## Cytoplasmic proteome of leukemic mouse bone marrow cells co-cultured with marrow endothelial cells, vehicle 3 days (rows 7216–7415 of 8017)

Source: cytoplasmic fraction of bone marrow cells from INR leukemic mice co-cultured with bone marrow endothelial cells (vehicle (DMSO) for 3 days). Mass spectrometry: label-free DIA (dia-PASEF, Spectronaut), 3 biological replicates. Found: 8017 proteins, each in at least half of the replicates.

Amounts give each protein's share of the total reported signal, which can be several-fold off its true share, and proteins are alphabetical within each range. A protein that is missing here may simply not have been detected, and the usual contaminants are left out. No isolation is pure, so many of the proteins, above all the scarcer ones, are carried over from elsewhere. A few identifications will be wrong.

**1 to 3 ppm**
  Abcb10 ATP-binding cassette sub-family B member 10, mitochondrial [Q9JI39]	annotated in: mitochondrion
  Abcb7 Iron-sulfur clusters transporter ABCB7, mitochondrial [Q61102]	annotated in: mitochondrion
  Abhd13 Protein ABHD13 [Q80UX8]	annotated in: membrane
  Actr6 Actin-related protein 6 [Q9D864]	annotated in: cytoplasm and cytoskeleton
  Adgrl2 Adhesion G protein-coupled receptor L2 [Q8JZZ7]	annotated in: postsynaptic cell membrane
  Agap1 Arf-GAP with GTPase, ANK repeat and PH domain-containing protein 1 [Q8BXK8]	annotated in: cytoplasm
  Agk Acylglycerol kinase, mitochondrial [Q9ESW4]	annotated in: mitochondrion
  Agrn Agrin [A2ASQ1]	annotated in: synapse and cell membrane
  Alg13 UDP-N-acetylglucosamine transferase subunit ALG13 [Q9D8C3]	annotated in: endoplasmic reticulum
  Amacr Alpha-methylacyl-CoA racemase [O09174]	annotated in: peroxisome and mitochondrion
  Aox1 Aldehyde oxidase 1 [O54754]	annotated in: cytoplasm
  Ap5s1 AP-5 complex subunit sigma-1 [Q9D742]	annotated in: cytoplasm and cytosol
  Aplp2 Amyloid beta precursor like protein 2 [Q06335]	annotated in: cell membrane and nucleus
  Arg1 Arginase-1 [Q61176]	annotated in: cytoplasm and cytoplasmic granule
  Armc9 LisH domain-containing protein ARMC9 [Q9D2I5]	annotated in: cytoplasm and cytoskeleton
  Atrn Attractin [Q9WU60]	annotated in: cell membrane
  Bola3 BolA-like protein 3 [Q8CEI1]	annotated in: mitochondrion
  Btbd8 BTB/POZ domain-containing protein 8 [D3YUB6]	annotated in: cell projection and axon
  C1qtnf6 Complement C1q tumor necrosis factor-related protein 6 [Q6IR41]	annotated in: secreted
  Cant1 Soluble calcium-activated nucleotidase 1 [Q8VCF1]	annotated in: endoplasmic reticulum and Golgi
  Cars2 Probable cysteine--tRNA ligase, mitochondrial [Q8BYM8]	annotated in: mitochondrion
  Cbx2 Chromobox protein homolog 2 [P30658]	annotated in: nucleus and chromosome
  Cbx6 Chromobox protein homolog 6 [Q9DBY5]	annotated in: nucleus and chromosome
  Cby1 Protein chibby homolog 1 [Q9D1C2]	annotated in: nucleus and cytoplasm
  Ccng1 Cyclin-G1 [P51945]	annotated in: nucleus
  Cd109 CD109 antigen [Q8R422]	annotated in: cell membrane
  Cd274 Programmed cell death 1 ligand 1 [Q9EP73]	annotated in: cell membrane and early endosome membrane
  Cd36 Platelet glycoprotein 4 [Q08857]	annotated in: cell membrane and apical cell membrane
  Cd74 H-2 class II histocompatibility antigen gamma chain [P04441]	annotated in: late endosome and lysosome
  Cdc42ep3 Cdc42 effector protein 3 [Q9CQC5]	annotated in: endomembrane system and cytoplasm
  Cdc6 Cell division control protein 6 homolog [O89033]	annotated in: nucleus and cytoplasm
  Cdk20 Cyclin-dependent kinase 20 [Q9JHU3]	annotated in: nucleus and cytoplasm
  Clock Circadian locomoter output cycles protein kaput [O08785]	annotated in: nucleus and cytoplasm
  Cntln Centlein [A2AM05]	annotated in: cytoplasm and cytoskeleton
  Comtd1 Catechol O-methyltransferase domain-containing protein 1 [Q8BIG7]	annotated in: membrane
  Cpa3 Mast cell carboxypeptidase A [P15089]	annotated in: cytoplasmic vesicle and secretory vesicle
  Cracr2a EF-hand calcium-binding domain-containing protein 4B [Q3UP38]	annotated in: cytoplasm and cytoskeleton
  Crem cAMP-responsive element modulator [P27699]	annotated in: nucleus and cytoplasm
  Cspp1 Centrosome and spindle pole associated protein 1 [B2RX88]	annotated in: cytoplasm and cytoskeleton
  Cyp2j6 Cytochrome P450 2J6 [O54750]	annotated in: endoplasmic reticulum and microsome membrane
  Dapk2 Death-associated protein kinase 2 [Q8VDF3]	annotated in: cytoplasm and cytoplasmic vesicle
  Dennd1b DENN domain-containing protein 1B [Q3U1T9]	annotated in: cytoplasm and cytosol
  Dennd2a DENN domain-containing protein 2A [Q8C4S8]	annotated in: cytoplasm and cytoskeleton
  Deptor DEP domain-containing mTOR-interacting protein [Q570Y9]	annotated in: lysosome
  Dhrs3 Short-chain dehydrogenase/reductase 3 [O88876]	annotated in: membrane
  Dipk1b Divergent protein kinase domain 1B [Q99ML4]	annotated in: endoplasmic reticulum
  Dmwd Dystrophia myotonica WD repeat-containing protein [Q08274]	annotated in: cytoplasm and nucleus
  Dnajc12 DnaJ homolog subfamily C member 12 [Q9R022]	annotated in: cytoplasm
  Dtnb Dystrobrevin beta [O70585]	annotated in: cytoplasm and postsynaptic density
  Dync2h1 Cytoplasmic dynein 2 heavy chain 1 [Q45VK7]	annotated in: cytoplasm and cytoskeleton
  Dync2li1 Cytoplasmic dynein 2 light intermediate chain 1 [Q8K0T2]	annotated in: cytoplasm and cell projection
  Eif1b Eukaryotic translation initiation factor 1b [Q9CXU9]
  Elane Neutrophil elastase [Q3UP87]
  Eng Endoglin [Q63961]	annotated in: cell membrane
  Enox2 Ecto-NOX disulfide-thiol exchanger 2 [Q8R0Z2]	annotated in: cell membrane and secreted
  Epb41l1 Band 4.1-like protein 1 [Q9Z2H5]	annotated in: cytoplasm and cytoskeleton
  Epm2a Laforin [Q9WUA5]	annotated in: cytoplasm and endoplasmic reticulum
  Erlec1 Endoplasmic reticulum lectin 1 [Q8VEH8]	annotated in: endoplasmic reticulum
  Faap24 Fanconi anemia core complex-associated protein 24 [Q8BHL6]	annotated in: nucleus
  Fblim1 Filamin-binding LIM protein 1 [Q71FD7]	annotated in: cell junction and focal adhesion
  Fbxo44 F-box only protein 44 [Q8BK26]
  Fbxw2 F-box/WD repeat-containing protein 2 [Q60584]
  Fkbp11 Peptidyl-prolyl cis-trans isomerase FKBP11 [Q9D1M7]	annotated in: membrane
  Fkbp7 Peptidyl-prolyl cis-trans isomerase FKBP7 [O54998]	annotated in: endoplasmic reticulum
  Fv1 Friend virus susceptibility protein 1 [P70213]
  G6pc3 Glucose-6-phosphatase 3 [Q6NSQ9]	annotated in: endoplasmic reticulum
  Gba2 Non-lysosomal glucosylceramidase [Q69ZF3]	annotated in: endoplasmic reticulum and Golgi
  Gorasp1 Golgi reassembly-stacking protein 1 [Q91X51]	annotated in: Golgi
  Gtf2h5 General transcription factor IIH subunit 5 [Q8K2X8]	annotated in: nucleus and cytoplasm
  H2-DMb1 Class II histocompatibility antigen, M beta 1 chain [P35737]	annotated in: late endosome membrane and lysosome
  Helq Helicase POLQ-like [Q2VPA6]	annotated in: nucleus and chromosome
  Hlx H2.0-like homeobox protein [Q61670]	annotated in: nucleus
  Hoxb6 Homeobox protein Hox-B6 [P09023]	annotated in: nucleus
  Hsf2 Heat shock factor protein 2 [P38533]	annotated in: cytoplasm and nucleus
  Hspb1 Heat shock protein beta-1 [P14602]	annotated in: cytoplasm and nucleus
  Il1r2 Interleukin-1 receptor type 2 [P27931]	annotated in: membrane and cell membrane
  Ints15 Integrator complex subunit 15 [Q8BGA7]	annotated in: nucleus and chromosome
  Ints6l Integrator complex subunit 6-like [Q8BND4]
  Itgad Integrin alpha-D [Q3V0T4]	annotated in: membrane
  Kat2a Histone acetyltransferase KAT2A [Q9JHD2]	annotated in: nucleus and chromosome
  Kat2b Histone acetyltransferase KAT2B [Q9JHD1]	annotated in: nucleus and cytoplasm
  Katnbl1 KATNB1-like protein 1 [Q9CWJ3]	annotated in: nucleus and cytoplasm
  Kbtbd11 Kelch repeat and BTB domain-containing protein 11 [Q8BNW9]
  Kctd3 BTB/POZ domain-containing protein KCTD3 [Q8BFX3]	annotated in: cell membrane
  Kctd7 BTB/POZ domain-containing protein KCTD7 [Q8BJK1]	annotated in: cell membrane and cytoplasm
  Kdm6b Lysine-specific demethylase 6B [Q5NCY0]	annotated in: nucleus
  Kif3c Kinesin-like protein KIF3C [O35066]	annotated in: cytoplasm and cytoskeleton
  Klhl15 Kelch-like protein 15 [A2AAX3]	annotated in: nucleus
  Klhl7 Kelch-like protein 7 [Q8BUL5]	annotated in: nucleus and cytoplasm
  Kmt2c Histone-lysine N-methyltransferase 2C [Q8BRH4]	annotated in: nucleus
  Kmt5a N-lysine methyltransferase KMT5A [Q2YDW7]	annotated in: nucleus and chromosome
  Lmf1 Lipase maturation factor 1 [Q3U3R4]	annotated in: endoplasmic reticulum
  Lrp5 Low-density lipoprotein receptor-related protein 5 [Q91VN0]	annotated in: membrane and endoplasmic reticulum
  Lrrcc1 Leucine-rich repeat and coiled-coil domain-containing protein 1 [Q69ZB0]	annotated in: cytoplasm and cytoskeleton
  Magi1 Membrane-associated guanylate kinase, WW and PDZ domain-containing protein 1 [Q6RHR9]	annotated in: cytoplasm and cell membrane
  Map4k3 Mitogen-activated protein kinase kinase kinase kinase 3 [Q99JP0]
  Mbp Myelin basic protein [P04370]	annotated in: myelin membrane and cytoplasm
  Mcat Malonyl-CoA-acyl carrier protein transacylase, mitochondrial [Q8R3F5]	annotated in: mitochondrion
  Mcf2l Guanine nucleotide exchange factor DBS [Q64096]	annotated in: cytoplasm and cell membrane
  Mettl25b Methyltransferase-like protein 25B [Q8BZG5]	annotated in: membrane
  Mfap3 Microfibril-associated glycoprotein 3 [Q922T2]	annotated in: cell membrane
  Micos13 MICOS complex subunit MIC13 [Q8R404]	annotated in: mitochondrion
  Mllt3 Protein AF-9 [A2AM29]	annotated in: nucleus and chromosome
  Mmp19 Matrix metalloproteinase-19 [Q9JHI0]	annotated in: cell membrane and secreted
  Mnt Max-binding protein MNT [O08789]	annotated in: nucleus
  Mrpl27 Large ribosomal subunit protein bL27m [Q99N92]	annotated in: mitochondrion
  Mrps21 Small ribosomal subunit protein bS21m [P58059]	annotated in: mitochondrion
  Mrps7 Small ribosomal subunit protein uS7m [Q80X85]	annotated in: mitochondrion
  Mto1 5-taurinomethyluridine-[tRNA] synthase subunit MTO1, mitochondrial [Q923Z3]	annotated in: mitochondrion
  Mtx2 Metaxin-2 [O88441]	annotated in: mitochondrion
  Ndufaf2 NADH dehydrogenase [ubiquinone] 1 alpha subcomplex assembly factor 2 [Q59J78]	annotated in: mitochondrion
  Ndufaf5 Arginine-hydroxylase NDUFAF5, mitochondrial [A2APY7]	annotated in: mitochondrion
  Ndufc2 NADH dehydrogenase [ubiquinone] 1 subunit C2 [Q9CQ54]	annotated in: mitochondrion
  Ndufs6 NADH dehydrogenase [ubiquinone] iron-sulfur protein 6, mitochondrial [P52503]	annotated in: mitochondrion
  Nek8 Serine/threonine-protein kinase Nek8 [Q91ZR4]	annotated in: cytoplasm and cytoskeleton
  Neurl3 E3 ubiquitin-protein ligase NEURL3 [Q8CJC5]	annotated in: cytoplasm
  Nfix Nuclear factor 1 X-type [P70257]	annotated in: nucleus
  Ngp Neutrophilic granule protein [O08692]	annotated in: secreted and cytoplasmic granule
  Npr1 Atrial natriuretic peptide receptor 1 [P18293]	annotated in: membrane
  Nynrin Protein NYNRIN [Q5DTZ0]	annotated in: membrane
  Odr4 Protein odr-4 homolog [Q4PJX1]	annotated in: membrane
  Ogfod3 2-oxoglutarate and iron-dependent oxygenase domain-containing protein 3 [Q9D136]	annotated in: membrane
  Otud3 OTU domain-containing protein 3 [B1AZ99]	annotated in: cytoplasm and nucleus
  Pam16 Mitochondrial import inner membrane translocase subunit TIM16 [Q9CQV1]	annotated in: mitochondrion
  Panx1 Pannexin-1 [Q9JIP4]	annotated in: cell membrane and endoplasmic reticulum
  Pard6g Partitioning defective 6 homolog gamma [Q9JK84]	annotated in: cytoplasm and cell membrane
  Pbx1 Pre-B-cell leukemia transcription factor 1 [P41778]	annotated in: nucleus
  Pdpr Pyruvate dehydrogenase phosphatase regulatory subunit, mitochondrial [Q7TSQ8]	annotated in: mitochondrion
  Pex16 Peroxisomal membrane protein PEX16 [Q91XC9]	annotated in: peroxisome
  Pex3 Peroxisomal biogenesis factor 3 [Q9QXY9]	annotated in: peroxisome
  Phf20 PHD finger protein 20 [Q8BLG0]	annotated in: nucleus
  Phlpp1 PH domain leucine-rich repeat-containing protein phosphatase 1 [Q8CHE4]	annotated in: cytoplasm and membrane
  Plau Urokinase-type plasminogen activator [P06869]	annotated in: secreted
  Plxna1 Plexin-A1 [P70206]	annotated in: cell membrane
  Ppm1e Protein phosphatase 1E [Q80TL0]	annotated in: nucleus and cytoplasm
  Prnp Major prion protein [P04925]	annotated in: cell membrane and Golgi
  Ptges2 Prostaglandin E synthase 2 [Q8BWM0]	annotated in: Golgi and nucleus
  Q922C1 Uncharacterized protein C19orf44 homolog
  Rbm18 Probable RNA-binding protein 18 [Q9CR83]
  Rdh13 Retinol dehydrogenase 13 [Q8CEE7]	annotated in: mitochondrion
  Reep2 Receptor expression-enhancing protein 2 [Q8VCD6]	annotated in: membrane
  Retreg1 Reticulophagy regulator 1 [Q8VE91]	annotated in: Golgi and endoplasmic reticulum
  Rft1 Man(5)GlcNAc(2)-PP-dolichol translocation protein RFT1 [Q8C3B8]	annotated in: endoplasmic reticulum
  Rfxank DNA-binding protein RFXANK [Q9Z205]	annotated in: cytoplasm and nucleus
  Riox1 Ribosomal oxygenase 1 [Q9JJF3]	annotated in: nucleus and nucleolus
  Rnf5 E3 ubiquitin-protein ligase RNF5 [O35445]	annotated in: cell membrane and mitochondrion
  Rpp21 Ribonuclease P protein subunit p21 [Q8R040]	annotated in: nucleus and nucleolus
  Rtl5 Retrotransposon Gag-like protein 5 [Q5DTT4]
  Rundc1 RUN domain-containing protein 1 [Q0VDN7]
  S100a16 Protein S100-A16 [Q9D708]	annotated in: nucleus and nucleolus
  Sbf2 Myotubularin-related protein 13 [E9PXF8]	annotated in: cytoplasm and perinuclear region
  Selenos Selenoprotein S [Q9BCZ4]	annotated in: endoplasmic reticulum and cytoplasm
  Selp P-selectin [Q01102]	annotated in: cell membrane
  Sema4b Semaphorin-4B [Q62179]	annotated in: membrane
  Serinc3 Serine incorporator 3 [Q9QZI9]	annotated in: cell membrane and Golgi
  Simc1 SUMO-interacting motif-containing protein 1 [E9Q6E9]	annotated in: nucleus and pml body
  Slc12a2 Solute carrier family 12 member 2 [P55012]	annotated in: basolateral cell membrane
  Slc23a2 Solute carrier family 23 member 2 [Q9EPR4]	annotated in: cell membrane
  Slc38a9 Neutral amino acid transporter 9 [Q8BGD6]	annotated in: lysosome and late endosome membrane
  Slc39a11 Zinc transporter ZIP11 [Q8BWY7]	annotated in: cell membrane and nucleus
  Slc41a1 Solute carrier family 41 member 1 [Q8BJA2]	annotated in: cell membrane and basolateral cell membrane
  Slc44a1 Choline transporter-like protein 1 [Q6X893]	annotated in: cell membrane and mitochondrion
  Slc4a2 Anion exchange protein 2 [P13808]	annotated in: apical cell membrane and basolateral cell membrane
  Slc8a1 Sodium/calcium exchanger 1 [P70414]	annotated in: cell membrane
  Snx21 Sorting nexin-21 [Q3UR97]	annotated in: cytoplasmic vesicle membrane and early endosome membrane
  Spata2l Spermatogenesis-associated protein 2-like protein [Q8BNN1]
  Spns1 Protein spinster homolog 1 [Q8R0G7]	annotated in: lysosome
  Spop Speckle-type POZ protein [Q6ZWS8]	annotated in: nucleus
  Spry4 Protein sprouty homolog 4 [Q9WTP2]	annotated in: cytoplasm and cell projection
  Stard8 StAR-related lipid transfer protein 8 [Q8K031]	annotated in: cell junction and focal adhesion
  Stfa3 Stefin-3 [P35173]	annotated in: cytoplasm
  Ston1 Stonin-1 [Q8CDJ8]	annotated in: cytoplasm and membrane
  Swt1 Transcriptional protein SWT1 [Q9DBQ9]
  Taf1a TATA box-binding protein-associated factor RNA polymerase I subunit A [P97357]	annotated in: nucleus and nucleolus
  Tal1 T-cell acute lymphocytic leukemia protein 1 homolog [P22091]	annotated in: nucleus
  Tatdn3 Putative deoxyribonuclease TATDN3 [Q3U1C6]	annotated in: nucleus
  Tbc1d20 TBC1 domain family member 20 [Q9D9I4]	annotated in: membrane
  Tex9 Testis-expressed protein 9 [Q9D845]	annotated in: cytoplasm and cytoskeleton
  Tgfbr1 TGF-beta receptor type-1 [Q64729]	annotated in: cell membrane and cell junction
  Tk2 Thymidine kinase 2, mitochondrial [Q9R088]	annotated in: mitochondrion
  Tmco4 Transmembrane and coiled-coil domain-containing protein 4 [Q91WU4]	annotated in: membrane
  Tmem259 Membralin [Q8CIV2]	annotated in: endoplasmic reticulum
  Trabd TraB domain-containing protein [Q99JY4]
  Traf1 TNF receptor-associated factor 1 [P39428]	annotated in: cytoplasm
  Ttc28 Tetratricopeptide repeat protein 28 [Q80XJ3]	annotated in: cytoplasm and cytoskeleton
  Ttll4 Tubulin monoglutamylase TTLL4 [Q80UG8]	annotated in: cytoplasm and cell projection
  Txlnb Beta-taxilin [Q8VBT1]
  Ulk2 Serine/threonine-protein kinase ULK2 [Q9QY01]	annotated in: cytoplasmic vesicle membrane
  Unc5b Netrin receptor UNC5B [Q8K1S3]	annotated in: cell membrane and membrane raft
  Usp33 Ubiquitin carboxyl-terminal hydrolase 33 [Q8R5K2]	annotated in: cytoplasm and perinuclear region
  Vgll4 Transcription cofactor vestigial-like protein 4 [Q80V24]	annotated in: nucleus
  Wfs1 Wolframin [P56695]	annotated in: endoplasmic reticulum and cytoplasmic vesicle
  Zkscan1 Zinc finger protein with KRAB and SCAN domains 1 [Q8BGS3]	annotated in: nucleus
  Zmynd19 Zinc finger MYND domain-containing protein 19 [Q9CQG3]	annotated in: cytoplasm and cell membrane
  Znf131 Zinc finger protein 131 [Q8K3J5]	annotated in: nucleus
  Znf346 Zinc finger protein 346 [Q9R0B7]	annotated in: nucleus and nucleolus
  Znf516 Zinc finger protein 516 [Q7TSH3]	annotated in: nucleus
  Znf592 Zinc finger protein 592 [Q8BHZ4]	annotated in: nucleus
  Znf687 Zinc finger protein 687 [Q9D2D7]	annotated in: cytoplasm and nucleus
  Zzz3 ZZ-type zinc finger-containing protein 3 [Q6KAQ7]	annotated in: nucleus